## Mytilus galloprovincialis MGAL_10B075823 (Actin-related protein 3)

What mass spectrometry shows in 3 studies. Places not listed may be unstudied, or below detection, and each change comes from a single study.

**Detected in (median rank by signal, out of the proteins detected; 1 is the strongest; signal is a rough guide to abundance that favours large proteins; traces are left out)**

- gill | rank 220 of 3600 (1 study)
- hemocytes | rank 130 of 1100 (1 study)
- oocytes | rank 1200 of 2700 (1 study)